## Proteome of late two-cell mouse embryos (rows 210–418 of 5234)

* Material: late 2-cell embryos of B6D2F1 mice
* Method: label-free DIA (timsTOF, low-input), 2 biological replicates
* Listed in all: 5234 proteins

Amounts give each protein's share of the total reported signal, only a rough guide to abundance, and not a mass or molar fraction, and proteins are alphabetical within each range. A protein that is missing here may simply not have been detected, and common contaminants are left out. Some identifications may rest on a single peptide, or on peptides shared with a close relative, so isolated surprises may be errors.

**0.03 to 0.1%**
Symbol	Accession	Description
Aco1	P28271	Cytoplasmic aconitate hydratase
Acot8	P58137	Acyl-coenzyme A thioesterase 8
Acp1	Q9D358	Low molecular weight phosphotyrosine protein phosphatase
Acsl1	P41216	Long-chain-fatty-acid--CoA ligase 1
Actn4	P57780	Alpha-actinin-4
Actr2	P61161	Actin-related protein 2
Adk	P55264	Adenosine kinase
Ahcy	P50247	Adenosylhomocysteinase
Ahsa1	Q8BK64	Activator of 90 kDa heat shock protein ATPase homolog 1
Aifm1	Q9Z0X1	Apoptosis-inducing factor 1, mitochondrial
Akap12	Q9WTQ5	A-kinase anchor protein 12
Aldh4a1	Q8CHT0	Delta-1-pyrroline-5-carboxylate dehydrogenase, mitochondrial
Apeh	Q8R146	Acylamino-acid-releasing enzyme
Apoo	Q9DCZ4	MICOS complex subunit Mic26
Arcn1	Q5XJY5	Coatomer subunit delta
Arf5	P84084	ADP-ribosylation factor 5
Arih1	Q9Z1K5	E3 ubiquitin-protein ligase ARIH1
Arl3	Q9WUL7	ADP-ribosylation factor-like protein 3
Arpc4	P59999	Actin-related protein 2/3 complex subunit 4
Arpc5l	Q9D898	Actin-related protein 2/3 complex subunit 5-like protein
Atg16l1	Q8C0J2	Autophagy-related protein 16-1
Atp5f1c	Q91VR2	ATP synthase F(1) complex subunit gamma, mitochondrial
Atp5me	Q06185	ATP synthase F(0) complex subunit e, mitochondrial
Atp5mf	P56135	ATP synthase F(0) complex subunit f, mitochondrial
Atp5po	Q9DB20	ATP synthase peripheral stalk subunit OSCP, mitochondrial
Atp6v1a	P50516	V-type proton ATPase catalytic subunit A
Atp6v1b2	P62814	V-type proton ATPase subunit B, brain isoform
Btf3l4	Q9CQH7	Transcription factor BTF3 homolog 4
Bub1b	Q9Z1S0	Mitotic checkpoint serine/threonine-protein kinase BUB1 beta
Capzb	P47757	F-actin-capping protein subunit beta
Cct3	P80318	T-complex protein 1 subunit gamma
Cct7	P80313	T-complex protein 1 subunit eta
Cdk1	P11440	Cyclin-dependent kinase 1
Cdv3	Q4VAA2	Protein CDV3
Cfl2	P45591	Cofilin-2
Chchd3	Q9CRB9	MICOS complex subunit Mic19
Cmpk1	Q9DBP5	UMP-CMP kinase
Copb2	O55029	Coatomer subunit beta'
Cops2	P61202	COP9 signalosome complex subunit 2
Cops4	O88544	COP9 signalosome complex subunit 4
Cops7a	Q9CZ04	COP9 signalosome complex subunit 7a
Cox4i1	P19783	Cytochrome c oxidase subunit 4 isoform 1, mitochondrial
Cpt2	P52825	Carnitine O-palmitoyltransferase 2, mitochondrial
Crym	O54983	Ketimine reductase mu-crystallin
Ctps1	P70698	CTP synthase 1
Cyb5r3	Q9DCN2	NADH-cytochrome b5 reductase 3
Cycs	P62897	Cytochrome c, somatic
D7Ertd443e	D2J0Y4	(E2-independent) E3 ubiquitin-conjugating enzyme FATS
Daglb	Q91WC9	Diacylglycerol lipase-beta
Ddost	O54734	Dolichyl-diphosphooligosaccharide--protein glycosyltransferase 48 kDa subunit
Ddx1	Q91VR5	ATP-dependent RNA helicase DDX1
Ddx3x	Q62167	ATP-dependent RNA helicase DDX3X
Ddx6	P54823	Probable ATP-dependent RNA helicase DDX6
Diaph1	O08808	Protein diaphanous homolog 1
Dld	O08749	Dihydrolipoyl dehydrogenase, mitochondrial
Dnaja4	Q9JMC3	DnaJ homolog subfamily A member 4
Dnajc7	Q9QYI3	DnaJ homolog subfamily C member 7
Dnm1l	Q8K1M6	Dynamin-1-like protein
Dppa5a	Q9CQS7	Developmental pluripotency-associated protein 5A
Dstn	Q9R0P5	Destrin
Dync1h1	Q9JHU4	Cytoplasmic dynein 1 heavy chain 1
Dynll2	Q9D0M5	Dynein light chain 2, cytoplasmic
Ecpas	Q6PDI5	Proteasome adapter and scaffold protein ECM29
Eea1	Q8BL66	Early endosome antigen 1
Eif1ax	Q8BMJ3	Eukaryotic translation initiation factor 1A, X-chromosomal
Eif2s1	Q6ZWX6	Eukaryotic translation initiation factor 2 subunit 1
Eif2s3y	Q9Z0N2	Eukaryotic translation initiation factor 2 subunit 3, Y-linked
Eif4e3	Q9DBB5	Eukaryotic translation initiation factor 4E type 3
Elob	P62869	Elongin-B
Eprs1	Q8CGC7	Bifunctional glutamate/proline--tRNA ligase
Erp29	P57759	Endoplasmic reticulum resident protein 29
Fabp5	Q05816	Fatty acid-binding protein 5
Fam3c	Q91VU0	Protein FAM3C
Fhl1	P97447	Four and a half LIM domains protein 1
Fkbp2	P45878	Peptidyl-prolyl cis-trans isomerase FKBP2
Fkbp4	P30416	Peptidyl-prolyl cis-trans isomerase FKBP4
Glmn	Q8BZM1	Glomulin
Glrx	Q9QUH0	Glutaredoxin-1
Gnpda2	Q9CRC9	Glucosamine-6-phosphate deaminase 2
Gps1	Q99LD4	COP9 signalosome complex subunit 1
Grhpr	Q91Z53	Glyoxylate reductase/hydroxypyruvate reductase
Gstp1	P19157	Glutathione S-transferase P 1
Gstt2	Q61133	Glutathione S-transferase theta-2
Guf1	Q8C3X4	Translation factor Guf1, mitochondrial
H2ac4/H2ac6/H2ac7/…	C0HKE1	Histone H2A type 1-B
H3-5/H3c1/H3c2/…	P02301	Histone H3.3C
Hadha	Q8BMS1	Trifunctional enzyme subunit alpha, mitochondrial
Hadhb	Q99JY0	Trifunctional enzyme subunit beta, mitochondrial
Hars1	Q61035	Histidine--tRNA ligase, cytoplasmic
Hnrnpa2b1	O88569	Heterogeneous nuclear ribonucleoproteins A2/B1
Hsd17b10	O08756	3-hydroxyacyl-CoA dehydrogenase type-2
Hspa1l	P16627	Heat shock 70 kDa protein 1-like
Hspa2	P17156	Heat shock-related 70 kDa protein 2
Hspa4l	P48722	Heat shock 70 kDa protein 4L
Hyou1	Q9JKR6	Hypoxia up-regulated protein 1
Iars1	Q8BU30	Isoleucine--tRNA ligase, cytoplasmic
Igbp1	Q61249	Immunoglobulin-binding protein 1
Immt	Q8CAQ8	MICOS complex subunit Mic60
Impdh2	P24547	Inosine-5'-monophosphate dehydrogenase 2
Ipo8	Q7TMY7	Importin-8
Kdm2b	Q6P1G2	Lysine-specific demethylase 2B
Kgd4	Q9CQX8	Alpha-ketoglutarate dehydrogenase component 4
Ktn1	Q61595	Kinectin
Lamp1	P11438	Lysosome-associated membrane glycoprotein 1
Lancl1	O89112	Glutathione S-transferase LANCL1
Letm1	Q9Z2I0	Mitochondrial proton/calcium exchanger protein
Lonp1	Q8CGK3	Lon protease homolog, mitochondrial
Lrrc47	Q505F5	Leucine-rich repeat-containing protein 47
Lsm6	P62313	U6 snRNA-associated Sm-like protein LSm6
Lyplal1	Q3UFF7	Lysophospholipase-like protein 1
Map4	P27546	Microtubule-associated protein 4
Mapre1	Q61166	Microtubule-associated protein RP/EB family member 1
Mecr	Q9DCS3	Enoyl-[acyl-carrier-protein] reductase, mitochondrial
Mgst3	Q9CPU4	Glutathione S-transferase 3, mitochondrial
Mif	P34884	Macrophage migration inhibitory factor
Mlec	Q6ZQI3	Malectin
Mms19	Q9D071	MMS19 nucleotide excision repair protein homolog
Mthfd1	Q922D8	C-1-tetrahydrofolate synthase, cytoplasmic
Myh10	Q61879	Myosin-10
Myl12b	Q3THE2	Myosin regulatory light chain 12B
Nasp	Q99MD9	Nuclear autoantigenic sperm protein
Ndufa4	Q62425	Cytochrome c oxidase subunit NDUFA4
Nln	Q91YP2	Neurolysin, mitochondrial
Nlrp4b	Q8C6J9	NACHT, LRR and PYD domains-containing protein 4B
Nsfl1c	Q9CZ44	NSFL1 cofactor p47
Nup93	Q8BJ71	Nuclear pore complex protein Nup93
Oog1	E9Q5G7	Oogenesin-1
Orc4	O88708	Origin recognition complex subunit 4
Pabpc1	P29341	Polyadenylate-binding protein 1
Pacsin2	Q9WVE8	Protein kinase C and casein kinase substrate in neurons protein 2
Pank2	Q7M753	Pantothenate kinase 2, mitochondrial
Park7	Q99LX0	Parkinson disease protein 7 homolog
Parl	Q5XJY4	Presenilin-associated rhomboid-like protein, mitochondrial
Pc	Q05920	Pyruvate carboxylase, mitochondrial
Pcna	P17918	Proliferating cell nuclear antigen
Pctp	P53808	Phosphatidylcholine transfer protein
Pdcd6ip	Q9WU78	Programmed cell death 6-interacting protein
Pdhb	Q9D051	Pyruvate dehydrogenase E1 component subunit beta, mitochondrial
Pgk1	P09411	Phosphoglycerate kinase 1
Pls3	Q99K51	Plastin-3
Polr2g	P62488	DNA-directed RNA polymerase II subunit RPB7
Ppa1	Q9D819	Inorganic pyrophosphatase
Ppib	P24369	Peptidyl-prolyl cis-trans isomerase B
Ppp2r1a	Q76MZ3	Serine/threonine-protein phosphatase 2A 65 kDa regulatory subunit A alpha isoform
Ppp3cb	P48453	Serine/threonine-protein phosphatase 2B catalytic subunit beta isoform
Prkcsh	O08795	Glucosidase 2 subunit beta
Prrc2c	Q3TLH4	Protein PRRC2C
Psma1	Q9R1P4	Proteasome subunit alpha type-1
Psma3	O70435	Proteasome subunit alpha type-3
Psma7	Q9Z2U0	Proteasome subunit alpha type-7
Psmb6	Q60692	Proteasome subunit beta type-6
Psmc1	P62192	26S proteasome regulatory subunit 4
Psmd2	Q8VDM4	26S proteasome non-ATPase regulatory subunit 2
Psmd5	Q8BJY1	26S proteasome non-ATPase regulatory subunit 5
Pycr3	Q9DCC4	Pyrroline-5-carboxylate reductase 3
Rab1a	P62821	Ras-related protein Rab-1A
Rab21	P35282	Ras-related protein Rab-21
Rab3gap2	Q8BMG7	Rab3 GTPase-activating protein non-catalytic subunit
Rab5c	P35278	Ras-related protein Rab-5C
Rbbp4	Q60972	Histone-binding protein RBBP4
Rnf114	Q9ET26	E3 ubiquitin-protein ligase RNF114
Rpl22	P67984	Large ribosomal subunit protein eL22
Rpl23a	P62751	Large ribosomal subunit protein uL23
Rpn1	Q91YQ5	Dolichyl-diphosphooligosaccharide--protein glycosyltransferase subunit 1
Rps18	P62270	Small ribosomal subunit protein uS13
Rps3	P62908	Small ribosomal subunit protein uS3
Rraga	Q80X95	Ras-related GTP-binding protein A
Rragc	Q99K70	Ras-related GTP-binding protein C
Rrm2b	Q6PEE3	Ribonucleoside-diphosphate reductase subunit M2 B
Scfd1	Q8BRF7	Sec1 family domain-containing protein 1
Scp2	P32020	Sterol carrier protein 2
Sec61b	Q9CQS8	Protein transport protein Sec61 subunit beta
Skp1	Q9WTX5	S-phase kinase-associated protein 1
Slbp	P97440	Histone RNA hairpin-binding protein
Slc25a1	Q8JZU2	Tricarboxylate transport protein, mitochondrial
Snx12	O70493	Sorting nexin-12
Sod2	P09671	Superoxide dismutase [Mn], mitochondrial
Srm	Q64674	Spermidine synthase
St13	Q99L47	Hsc70-interacting protein
Surf4	Q64310	Surfeit locus protein 4
Tab3	Q571K4	TGF-beta-activated kinase 1 and MAP3K7-binding protein 3
Tacc3	Q9JJ11	Transforming acidic coiled-coil-containing protein 3
Tbca	P48428	Tubulin-specific chaperone A
Tcl1a	P56280	T-cell leukemia/lymphoma protein 1A
Tcl1b1	P56840	Protein TCL1B1
Tkt	P40142	Transketolase
Tmed10	Q9D1D4	Transmembrane emp24 domain-containing protein 10
Tmed9	Q99KF1	Transmembrane emp24 domain-containing protein 9
Tuba3a	P05214	Tubulin alpha-3 chain
Tuba4a	P68368	Tubulin alpha-4A chain
Tuba8	Q9JJZ2	Tubulin alpha-8 chain
Tubb4a	Q9D6F9	Tubulin beta-4A chain
Txnrd1	Q9JMH6	Thioredoxin reductase 1, cytoplasmic
Ube2i	P63280	SUMO-conjugating enzyme UBC9
Ube2k	P61087	Ubiquitin-conjugating enzyme E2 K
Ube2s	Q921J4	Ubiquitin-conjugating enzyme E2 S
Ube2v1	Q9CZY3	Ubiquitin-conjugating enzyme E2 variant 1
Uqcrc1	Q9CZ13	Cytochrome b-c1 complex subunit 1, mitochondrial
Uqcrc2	Q9DB77	Cytochrome b-c1 complex subunit 2, mitochondrial
Usp5	P56399	Ubiquitin carboxyl-terminal hydrolase 5
Usp9x	P70398	Ubiquitin carboxyl-terminal hydrolase 9X
Vac14	Q80WQ2	Protein VAC14 homolog
Vapb	Q9QY76	Vesicle-associated membrane protein-associated protein B
Vdac2	Q60930	Non-selective voltage-gated ion channel VDAC2
Vma22	Q8VE99	Vacuolar ATPase assembly protein VMA22
Vps4a	Q8VEJ9	Vacuolar protein sorting-associated protein 4A
Ybx2	Q9Z2C8	Y-box-binding protein 2
Ywhah	P68510	14-3-3 protein eta
Ywhaq	P68254	14-3-3 protein theta